**Arabidopsis thaliana HO1 Heme oxygenase 1, chloroplastic**

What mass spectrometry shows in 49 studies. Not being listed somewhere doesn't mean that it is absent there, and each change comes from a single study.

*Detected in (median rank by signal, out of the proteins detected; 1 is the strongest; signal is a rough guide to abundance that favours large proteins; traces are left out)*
- rosette | #790 of 3100 (4 studies, 360 to 1100)
- shoot | #1100 of 4400 (5 studies, 590 to 2100)
- leaf epidermis (Arabidopsis thaliana with Fusarium graminearum) | #1000 of 3600 (1 study)
- seedling | #1200 of 4000 (19 studies, middle half 1100 to 1500)
- leaf epidermis | #1200 of 3700 (1 study)
- leaf | #1200 of 2800 (11 studies, middle half 970 to 1600)
- whole plant | #1600 of 4600 (5 studies, 410 to 1700)
- root | #2200 of 7100 (4 studies, 1700 to 2800)
- cultured cells | #2000 of 5100 (2 studies, 1900 to 2100)
- seedling (Arabidopsis thaliana with Actinacidiphila cocklensis) | #1400 of 2400 (1 study)
- seedling (Arabidopsis thaliana with Actinacidiphila bryophytorum) | #1500 of 2400 (1 study)
- seed | #4300 of 7800 (1 study)

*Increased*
- imbibed (48 h) vs after-ripened seeds, monosomal fraction [seeds of Arabidopsis thaliana accession Cvi-0]: 2.2x (n=3)
- clpc1 mutant vs wild type [seedlings of Arabidopsis thaliana Col-0]: 2.5x (n=3)
- gun1-101 clpc1 double mutant (20 days) vs wild type (11 days) [seedlings of Arabidopsis thaliana Col-0]: 1.6x (n=3)
- 24 h white light vs 0 h (etiolated) [whole seedlings of Arabidopsis thaliana Col-0 grown 3 days in the dark]: 1.6x (n=3)
- 48 h white light vs 0 h (etiolated) [whole seedlings of Arabidopsis thaliana Col-0 grown 3 days in the dark]: 1.8x (n=3)
- 72 h white light vs 0 h (etiolated) [whole seedlings of Arabidopsis thaliana Col-0 grown 3 days in the dark]: 2.1x (n=3)
- 96 h white light vs 0 h (etiolated) [whole seedlings of Arabidopsis thaliana Col-0 grown 3 days in the dark]: 2x (n=3)
- light-grown vs dark-grown [Arabidopsis thaliana cell suspension cultures]: 1.5x (n=4)
- carbon starvation vs control with carbon [Arabidopsis thaliana Col-0 plants]: 2.5x (n=4)
- carbon starvation vs control with carbon, in atg5 knockout [Arabidopsis thaliana plants]: 2x (n=4)
- carbon starvation vs control with carbon, in atg7 knockout [Arabidopsis thaliana plants]: 2.2x (n=4)
- carbon starvation vs control with carbon, in atg8 nine-gene mutant [Arabidopsis thaliana plants]: 2.9x (n=4)